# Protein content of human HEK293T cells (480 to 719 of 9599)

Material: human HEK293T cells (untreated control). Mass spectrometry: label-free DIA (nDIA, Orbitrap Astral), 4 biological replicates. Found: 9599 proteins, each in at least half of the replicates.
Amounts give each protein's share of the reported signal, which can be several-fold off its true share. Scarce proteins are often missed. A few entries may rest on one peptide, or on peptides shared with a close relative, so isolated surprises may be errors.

CAPRIN1 (Caprin-1) [Q14444]: 360 ppm; DDX1 (ATP-dependent RNA helicase DDX1) [Q92499]: 360 ppm; CAPZB (F-actin-capping protein subunit beta) [P47756]: 360 ppm; TIMM13 (Mitochondrial import inner membrane translocase subunit Tim13) [Q9Y5L4]: 360 ppm; BCLAF1 (Bcl-2-associated transcription factor 1) [Q9NYF8]: 360 ppm; HMGA1 (High mobility group protein HMG-I/HMG-Y) [P17096]: 360 ppm; PUF60 (Poly(U)-binding-splicing factor PUF60) [Q9UHX1]: 360 ppm; RBM8A (RNA-binding protein 8A) [Q9Y5S9]: 350 ppm; PDCD5 (Programmed cell death protein 5) [O14737]: 350 ppm; FKBP1A (Peptidyl-prolyl cis-trans isomerase FKBP1A) [P62942]: 350 ppm; YWHAG (14-3-3 protein gamma) [P61981]: 350 ppm; SSRP1 (FACT complex subunit SSRP1) [Q08945]: 350 ppm; CLTCL1 (Clathrin heavy chain 2) [P53675]: 350 ppm; TMX1 (Thioredoxin-related transmembrane protein 1) [Q9H3N1]: 350 ppm; P3H2 (Prolyl 3-hydroxylase 2) [Q8IVL5]: 350 ppm; ADH5 (Alcohol dehydrogenase class-3) [P11766]: 350 ppm; PSMA4 (Proteasome subunit alpha type-4) [P25789]: 350 ppm; SLC25A3 (Solute carrier family 25 member 3) [Q00325]: 350 ppm; UBE2M (NEDD8-conjugating enzyme Ubc12) [P61081]: 350 ppm; RANBP1 (Ran-specific GTPase-activating protein) [P43487]: 350 ppm; DDX50 (ATP-dependent RNA helicase DDX50) [Q9BQ39]: 350 ppm; SF3B1 (Splicing factor 3B subunit 1) [O75533]: 350 ppm.
IQGAP1 (Ras GTPase-activating-like protein IQGAP1) [P46940]: 350 ppm; SRSF6 (Serine/arginine-rich splicing factor 6) [Q13247]: 350 ppm; CDK1 (Cyclin-dependent kinase 1) [P06493]: 350 ppm; MARS1 (Methionine--tRNA ligase, cytoplasmic) [P56192]: 350 ppm; SSBP1 (Single-stranded DNA-binding protein, mitochondrial) [Q04837]: 350 ppm; ACAT1 (Acetyl-CoA acetyltransferase, mitochondrial) [P24752]: 350 ppm; API5 (Apoptosis inhibitor 5) [Q9BZZ5]: 350 ppm; RBM14 (RNA-binding protein 14) [Q96PK6]: 350 ppm; SUPT16H (FACT complex subunit SPT16) [Q9Y5B9]: 340 ppm; CAD (Multifunctional protein CAD) [P27708]: 340 ppm; PSMD14 (26S proteasome non-ATPase regulatory subunit 14) [O00487]: 340 ppm; CYB5R3 (NADH-cytochrome b5 reductase 3) [P00387]: 340 ppm; FLNC (Filamin-C) [Q14315]: 340 ppm; ETFB (Electron transfer flavoprotein subunit beta) [P38117]: 340 ppm; KPNA2 (Importin subunit alpha-1) [P52292]: 340 ppm; PSME1 (Proteasome activator complex subunit 1) [Q06323]: 340 ppm; EIF4H (Eukaryotic translation initiation factor 4H) [Q15056]: 340 ppm; PSMB5 (Proteasome subunit beta type-5) [P28074]: 340 ppm; PSMD11 (26S proteasome non-ATPase regulatory subunit 11) [O00231]: 340 ppm; WDR1 (WD repeat-containing protein 1) [O75083]: 340 ppm; GARS1 (Glycine--tRNA ligase) [P41250]: 340 ppm; PSMD4 (26S proteasome non-ATPase regulatory subunit 4) [P55036]: 340 ppm.
COA6 (Cytochrome c oxidase assembly factor 6 homolog) [Q5JTJ3]: 340 ppm; PSMD2 (26S proteasome non-ATPase regulatory subunit 2) [Q13200]: 340 ppm; CAPN1 (Calpain-1 catalytic subunit) [P07384]: 340 ppm; LAP3 (Cytosol aminopeptidase) [P28838]: 340 ppm; RARS1 (Arginine--tRNA ligase, cytoplasmic) [P54136]: 330 ppm; PIN4 (Peptidyl-prolyl cis-trans isomerase NIMA-interacting 4) [Q9Y237]: 330 ppm; GLUD1 (Glutamate dehydrogenase 1, mitochondrial) [P00367]: 330 ppm; DNAJC8 (DnaJ homolog subfamily C member 8) [O75937]: 330 ppm; EIF3F (Eukaryotic translation initiation factor 3 subunit F) [O00303]: 330 ppm; RAD23A (UV excision repair protein RAD23 homolog A) [P54725]: 330 ppm; UBE2N (Ubiquitin-conjugating enzyme E2 N) [P61088]: 330 ppm; ACTN4 (Alpha-actinin-4) [O43707]: 330 ppm; EIF3E (Eukaryotic translation initiation factor 3 subunit E) [P60228]: 330 ppm; EIF5B (Eukaryotic translation initiation factor 5B) [O60841]: 330 ppm; LAMP2 (Lysosome-associated membrane glycoprotein 2) [P13473]: 330 ppm; CTNNA2 (Catenin alpha-2) [P26232]: 330 ppm; ARHGDIA (Rho GDP-dissociation inhibitor 1) [P52565]: 330 ppm; RPL18A (Large ribosomal subunit protein eL20) [Q02543]: 330 ppm; PSMA7 (Proteasome subunit alpha type-7) [O14818]: 330 ppm; HM13 (Signal peptide peptidase) [Q8TCT9]: 330 ppm; YWHAH (14-3-3 protein eta) [Q04917]: 330 ppm; JPT2 (Jupiter microtubule associated homolog 2) [Q9H910]: 330 ppm.
TUBB4A (Tubulin beta-4A chain) [P04350]: 330 ppm; WARS1 (Tryptophan--tRNA ligase, cytoplasmic) [P23381]: 330 ppm; BZW1 (eIF5-mimic protein 2) [Q7L1Q6]: 330 ppm; SEC61A1 (Protein transport protein Sec61 subunit alpha isoform 1) [P61619]: 320 ppm; SRSF10 (Serine/arginine-rich splicing factor 10) [O75494]: 320 ppm; EIF2S1 (Eukaryotic translation initiation factor 2 subunit 1) [P05198]: 320 ppm; ADSL (Adenylosuccinate lyase) [P30566]: 320 ppm; RCC1 (Regulator of chromosome condensation) [P18754]: 320 ppm; RPL22 (Large ribosomal subunit protein eL22) [P35268]: 320 ppm; ACP1 (Low molecular weight phosphotyrosine protein phosphatase) [P24666]: 320 ppm; DSTN (Destrin) [P60981]: 320 ppm; TSN (Translin) [Q15631]: 320 ppm; LUC7L2 (Putative RNA-binding protein Luc7-like 2) [Q9Y383]: 320 ppm; PNP (Purine nucleoside phosphorylase) [P00491]: 320 ppm; GET3 (ATPase GET3) [O43681]: 320 ppm; RBBP4 (Histone-binding protein RBBP4) [Q09028]: 320 ppm; CYB5B (Cytochrome b5 type B) [O43169]: 320 ppm; PDLIM1 (PDZ and LIM domain protein 1) [O00151]: 310 ppm; PSMD3 (26S proteasome non-ATPase regulatory subunit 3) [O43242]: 310 ppm; MAPRE1 (Microtubule-associated protein RP/EB family member 1) [Q15691]: 310 ppm; TOP1 (DNA topoisomerase 1) [P11387]: 310 ppm; STOML2 (Stomatin-like protein 2, mitochondrial) [Q9UJZ1]: 310 ppm.
ABCF1 (ATP-binding cassette sub-family F member 1) [Q8NE71]: 310 ppm; EIF5 (Eukaryotic translation initiation factor 5) [P55010]: 310 ppm; PCNP (PEST proteolytic signal-containing nuclear protein) [Q8WW12]: 310 ppm; ETFA (Electron transfer flavoprotein subunit alpha, mitochondrial) [P13804]: 310 ppm; RANGAP1 (Ran GTPase-activating protein 1) [P46060]: 310 ppm; SFXN1 (Sideroflexin-1) [Q9H9B4]: 310 ppm; CPNE5 (Copine-5) [Q9HCH3]: 310 ppm; AIFM1 (Apoptosis-inducing factor 1, mitochondrial) [O95831]: 310 ppm; DEK (Protein DEK) [P35659]: 310 ppm; TARS1 (Threonine--tRNA ligase 1, cytoplasmic) [P26639]: 310 ppm; COPB2 (Coatomer subunit beta') [P35606]: 310 ppm; RAB6B (Ras-related protein Rab-6B) [Q9NRW1]: 310 ppm; COPA (Coatomer subunit alpha) [P53621]: 310 ppm; MSN (Moesin) [P26038]: 310 ppm; ACTBL2 (Beta-actin-like protein 2) [Q562R1]: 310 ppm; SLC3A2 (Amino acid transporter heavy chain SLC3A2) [P08195]: 310 ppm; FH (Fumarate hydratase, mitochondrial) [P07954]: 310 ppm; MCM5 (DNA replication licensing factor MCM5) [P33992]: 310 ppm; COTL1 (Coactosin-like protein) [Q14019]: 310 ppm; YBX3 (Y-box-binding protein 3) [P16989]: 300 ppm; CTSZ (Cathepsin Z) [Q9UBR2]: 300 ppm; GLOD4 (Glyoxalase domain-containing protein 4) [Q9HC38]: 300 ppm.
MYL3 (Myosin light chain 3) [P08590]: 300 ppm; ALDH18A1 (Delta-1-pyrroline-5-carboxylate synthase) [P54886]: 300 ppm; VARS1 (Valine--tRNA ligase) [P26640]: 300 ppm; MYBBP1A (Myb-binding protein 1A) [Q9BQG0]: 300 ppm; FLNA (Filamin-A) [P21333]: 300 ppm; SNU13 (NHP2-like protein 1) [P55769]: 300 ppm; EIF3H (Eukaryotic translation initiation factor 3 subunit H) [O15372]: 300 ppm; TRA2B (Transformer-2 protein homolog beta) [P62995]: 300 ppm; LBR (Delta(14)-sterol reductase LBR) [Q14739]: 300 ppm; SNRNP70 (U1 small nuclear ribonucleoprotein 70 kDa) [P08621]: 300 ppm; PEPD (Xaa-Pro dipeptidase) [P12955]: 300 ppm; S100A13 (Protein S100-A13) [Q99584]: 300 ppm; H2BC1 (Histone H2B type 1-A) [Q96A08]: 300 ppm; JPT1 (Jupiter microtubule associated homolog 1) [Q9UK76]: 290 ppm; FKBP3 (Peptidyl-prolyl cis-trans isomerase FKBP3) [Q00688]: 290 ppm; ACTR2 (Actin-related protein 2) [P61160]: 290 ppm; UBE2I (SUMO-conjugating enzyme UBC9) [P63279]: 290 ppm; UQCRC1 (Cytochrome b-c1 complex subunit 1, mitochondrial) [P31930]: 290 ppm; EIF3I (Eukaryotic translation initiation factor 3 subunit I) [Q13347]: 290 ppm; PSMC4 (26S proteasome regulatory subunit 6B) [P43686]: 290 ppm; ATP5F1D (ATP synthase F(1) complex subunit delta, mitochondrial) [P30049]: 290 ppm; SLC1A5 (Neutral amino acid transporter B(0)) [Q15758]: 290 ppm.
SRRM2 (Serine/arginine repetitive matrix protein 2) [Q9UQ35]: 290 ppm; DFFA (DNA fragmentation factor subunit alpha) [O00273]: 290 ppm; SRP9 (Signal recognition particle 9 kDa protein) [P49458]: 290 ppm; RSL1D1 (Ribosomal L1 domain-containing protein 1) [O76021]: 290 ppm; DYNC1H1 (Cytoplasmic dynein 1 heavy chain 1) [Q14204]: 290 ppm; FAU (Ubiquitin-like FUBI-ribosomal protein eS30 fusion protein) [P62861]: 290 ppm; TPD52L2 (Tumor protein D54) [O43399]: 290 ppm; CA2 (Carbonic anhydrase 2) [P00918]: 290 ppm; SAR1A (Small COPII coat GTPase SAR1A) [Q9NR31]: 290 ppm; IGF2BP1 (Insulin-like growth factor 2 mRNA-binding protein 1) [Q9NZI8]: 290 ppm; CTSD (Cathepsin D) [P07339]: 290 ppm; SAFB2 (Scaffold attachment factor B2) [Q14151]: 280 ppm; SERPINH1 (Serpin H1) [P50454]: 280 ppm; DHX15 (ATP-dependent RNA helicase DHX15) [O43143]: 280 ppm; SNRPD2 (Small nuclear ribonucleoprotein Sm D2) [P62316]: 280 ppm; CDC42 (Cell division control protein 42 homolog) [P60953]: 280 ppm; DBN1 (Drebrin) [Q16643]: 280 ppm; PSMD1 (26S proteasome non-ATPase regulatory subunit 1) [Q99460]: 280 ppm; RAC1 (Ras-related C3 botulinum toxin substrate 1) [P63000]: 280 ppm; ACOT7 (Cytosolic acyl coenzyme A thioester hydrolase) [O00154]: 280 ppm; SF3A1 (Splicing factor 3A subunit 1) [Q15459]: 280 ppm; RTRAF (RNA transcription, translation and transport factor protein) [Q9Y224]: 280 ppm.
TPT1 (Translationally-controlled tumor protein) [P13693]: 280 ppm; SDHB (Succinate dehydrogenase [ubiquinone] iron-sulfur subunit, mitochondrial) [P21912]: 280 ppm; CTBP2 (C-terminal-binding protein 2) [P56545]: 280 ppm; TMEM109 (Voltage-gated monoatomic cation channel TMEM109) [Q9BVC6]: 280 ppm; FSCN1 (Fascin) [Q16658]: 280 ppm; IDE (Insulin-degrading enzyme) [P14735]: 280 ppm; CBR1 (Carbonyl reductase [NADPH] 1) [P16152]: 280 ppm; HADHA (Trifunctional enzyme subunit alpha, mitochondrial) [P40939]: 280 ppm; PGRMC1 (Membrane-associated progesterone receptor component 1) [O00264]: 280 ppm; MRPS27 (Small ribosomal subunit protein mS27) [Q92552]: 280 ppm; DPY30 (Protein dpy-30 homolog) [Q9C005]: 280 ppm; SEC61G (Protein transport protein Sec61 subunit gamma) [P60059]: 280 ppm; SNRPN (Small nuclear ribonucleoprotein-associated protein N) [P63162]: 270 ppm; TARDBP (TAR DNA-binding protein 43) [Q13148]: 270 ppm; DNAJC7 (DnaJ homolog subfamily C member 7) [Q99615]: 270 ppm; NUDC (Nuclear migration protein nudC) [Q9Y266]: 270 ppm; RPL34 (Large ribosomal subunit protein eL34) [P49207]: 270 ppm; SNRPGP15 (Putative small nuclear ribonucleoprotein G-like protein 15) [A8MWD9]: 270 ppm; HMGB2 (High mobility group protein B2) [P26583]: 270 ppm; DDX47 (Probable ATP-dependent RNA helicase DDX47) [Q9H0S4]: 270 ppm; NARS1 (Asparagine--tRNA ligase, cytoplasmic) [O43776]: 270 ppm; COPE (Coatomer subunit epsilon) [O14579]: 270 ppm.
HDGFL2 (Hepatoma-derived growth factor-related protein 2) [Q7Z4V5]: 270 ppm; PGRMC2 (Membrane-associated progesterone receptor component 2) [O15173]: 270 ppm; PDCD6IP (Programmed cell death 6-interacting protein) [Q8WUM4]: 270 ppm; EIF3J (Eukaryotic translation initiation factor 3 subunit J) [O75822]: 270 ppm; NUP93 (Nuclear pore complex protein Nup93) [Q8N1F7]: 270 ppm; CDC37 (Hsp90 co-chaperone Cdc37) [Q16543]: 270 ppm; EIF1B (Eukaryotic translation initiation factor 1b) [O60739]: 270 ppm; ACTR1A (Alpha-centractin) [P61163]: 270 ppm; AK2 (Adenylate kinase 2, mitochondrial) [P54819]: 270 ppm; PSMC6 (26S proteasome regulatory subunit 10B) [P62333]: 270 ppm; ATP5ME (ATP synthase F(0) complex subunit e, mitochondrial) [P56385]: 270 ppm; ALDH9A1 (4-trimethylaminobutyraldehyde dehydrogenase) [P49189]: 270 ppm; BCAP31 (B-cell receptor-associated protein 31) [P51572]: 270 ppm; NEDD8 (Ubiquitin-like protein NEDD8) [Q15843]: 270 ppm; ATP5MF (ATP synthase F(0) complex subunit f, mitochondrial) [P56134]: 260 ppm; IDI1 (Isopentenyl-diphosphate Delta-isomerase 1) [Q13907]: 260 ppm; TOP2A (DNA topoisomerase 2-alpha) [P11388]: 260 ppm; BLVRA (Biliverdin reductase A) [P53004]: 260 ppm; ARCN1 (Coatomer subunit delta) [P48444]: 260 ppm; FXR2 (RNA-binding protein FXR2) [P51116]: 260 ppm; TIMM44 (Mitochondrial import inner membrane translocase subunit TIM44) [O43615]: 260 ppm; ECHS1 (Enoyl-CoA hydratase, mitochondrial) [P30084]: 260 ppm.
TLN1 (Talin-1) [Q9Y490]: 260 ppm; DLD (Dihydrolipoyl dehydrogenase, mitochondrial) [P09622]: 260 ppm; ATP1A2 (Sodium/potassium-transporting ATPase subunit alpha-2) [P50993]: 260 ppm; ZYX (Zyxin) [Q15942]: 260 ppm; EZR (Ezrin) [P15311]: 260 ppm; BZW2 (eIF5-mimic protein 1) [Q9Y6E2]: 260 ppm; SARS1 (Serine--tRNA ligase, cytoplasmic) [P49591]: 260 ppm; AIMP2 (Aminoacyl tRNA synthase complex-interacting multifunctional protein 2) [Q13155]: 260 ppm; CNIH4 (Protein cornichon homolog 4) [Q9P003]: 260 ppm; EPRS1 (Bifunctional glutamate/proline--tRNA ligase) [P07814]: 260 ppm; DCTPP1 (dCTP pyrophosphatase 1) [Q9H773]: 260 ppm; GTF2I (General transcription factor II-I) [P78347]: 260 ppm; ARF5 (ADP-ribosylation factor 5) [P84085]: 260 ppm; G6PD (Glucose-6-phosphate 1-dehydrogenase) [P11413]: 260 ppm; CLIC4 (Chloride intracellular channel protein 4) [Q9Y696]: 260 ppm; NOP2 (28S rRNA (cytosine(4447)-C(5))-methyltransferase) [P46087]: 250 ppm; LARS1 (Leucine--tRNA ligase, cytoplasmic) [Q9P2J5]: 250 ppm; GAR1 (H/ACA ribonucleoprotein complex subunit 1) [Q9NY12]: 250 ppm; EIF1AY (Eukaryotic translation initiation factor 1A, Y-chromosomal) [O14602]: 250 ppm; EIF2S3 (Eukaryotic translation initiation factor 2 subunit 3) [P41091]: 250 ppm; EIF3M (Eukaryotic translation initiation factor 3 subunit M) [Q7L2H7]: 250 ppm; MKI67 (Proliferation marker protein Ki-67) [P46013]: 250 ppm.
BTF3 (Transcription factor BTF3) [P20290]: 250 ppm; HSD17B4 (Peroxisomal multifunctional enzyme type 2) [P51659]: 250 ppm; GSPT1 (Eukaryotic peptide chain release factor GTP-binding subunit ERF3A) [P15170]: 250 ppm; SSR4 (Translocon-associated protein subunit delta) [P51571]: 250 ppm; TXNDC17 (Thioredoxin domain-containing protein 17) [Q9BRA2]: 250 ppm; CORO1B (Coronin-1B) [Q9BR76]: 250 ppm; SRPRB (Signal recognition particle receptor subunit beta) [Q9Y5M8]: 250 ppm; MRTO4 (mRNA turnover protein 4 homolog) [Q9UKD2]: 250 ppm; RCC2 (Protein RCC2) [Q9P258]: 250 ppm; CKAP4 (Cytoskeleton-associated protein 4) [Q07065]: 250 ppm; CALML3 (Calmodulin-like protein 3) [P27482]: 250 ppm; SCP2 (Sterol carrier protein 2) [P22307]: 250 ppm; DUT (Deoxyuridine 5'-triphosphate nucleotidohydrolase, mitochondrial) [P33316]: 250 ppm; VPS35 (Vacuolar protein sorting-associated protein 35) [Q96QK1]: 240 ppm; PNPT1 (Polyribonucleotide nucleotidyltransferase 1, mitochondrial) [Q8TCS8]: 240 ppm; UBAP2L (Ubiquitin-associated protein 2-like) [Q14157]: 240 ppm; ABCE1 (ATP-binding cassette sub-family E member 1) [P61221]: 240 ppm; SEPTIN9 (Septin-9) [Q9UHD8]: 240 ppm; NOP58 (Nucleolar protein 58) [Q9Y2X3]: 240 ppm; ATP5MG (ATP synthase F(0) complex subunit g, mitochondrial) [O75964]: 240 ppm.